Title: Mus musculus Beta-crystallin B1 (Crybb1) [Q9WVJ5]

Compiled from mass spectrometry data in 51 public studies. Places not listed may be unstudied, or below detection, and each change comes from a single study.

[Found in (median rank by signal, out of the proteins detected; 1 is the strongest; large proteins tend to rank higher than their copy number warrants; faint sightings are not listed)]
lens: #2 of 3100 (2 studies)
lens fiber cells: #5 of 2300 (1 study)
microglia: #120 of 6100 (8 studies, middle half 86 to 220)
cortical GFP-negative cells: #150 of 3900 (2 studies, 92 to 220)
inhibitory forebrain neurons: #220 of 3800 (1 study)
cornea (Mus musculus with Homo sapiens): #200 of 830 (1 study)
retina: #740 of 3800 (10 studies, middle half 430 to 1300)
forebrain: #1500 of 7600 (1 study)
cultured microglia: #1600 of 7000 (1 study)
embryo head: #1800 of 7400 (1 study)
neural retina: #2100 of 5300 (1 study)
cerebral cortex: #3500 of 7100 (4 studies, 3100 to 4900)
cortex: #3500 of 6700 (1 study)
hippocampus: #3700 of 6700 (8 studies, middle half 2300 to 3900)
nucleus accumbens: #3600 of 5400 (1 study)
prefrontal cortex: #4100 of 6400 (1 study)
brain: #5200 of 8100 (6 studies, 1800 to 6700)
thoracic aorta: #5400 of 7900 (1 study)
striatum: #5900 of 8800 (1 study)

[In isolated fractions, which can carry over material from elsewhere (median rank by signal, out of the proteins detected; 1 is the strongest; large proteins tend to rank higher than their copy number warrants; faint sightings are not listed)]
lens, membranes: #10 of 330 (1 study)
lens, cytoskeleton: #15 of 200 (1 study)
brain microvessels, microvascular fragments: #670 of 9100 (1 study)

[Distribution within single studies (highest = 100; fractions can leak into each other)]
microglia 100, cultured microglia 4
cerebral cortex 100, hippocampus 78, cerebellum 30

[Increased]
lysolecithin lesion at 7 dpi vs no injection [corpus callosum of mice]: 2.2-fold (n=4)
lysolecithin lesion at 14 dpi vs no injection [corpus callosum of mice]: 2-fold (n=5)
postnatal day 1 vs embryonic day 15.5, wild type [whole lenses of postnatal day 1 C57BL/6J mice vs whole lenses of embryonic day 15.5 C57BL/6J mice]: 2.9-fold (n=3)
postnatal day 30 vs postnatal day 1, wild type [whole lenses of postnatal day 30 C57BL/6J mice vs whole lenses of postnatal day 1 C57BL/6J mice]: 1.4-fold (n=3)

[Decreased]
K6W-Ub transgenic vs wild type, at postnatal day 1 [whole lenses of postnatal day 1 C57BL/6J mice]: 1.9-fold (n=3)
APP NL-G-F knock-in vs wild type, 6 months old [CD11b-positive microglia isolated from cerebrum of mice]: 1.9-fold (n=3)
APP NL-G-F knock-in vs wild type, 12 months old [CD11b-positive microglia isolated from cerebrum of mice]: 5.3-fold (n=3)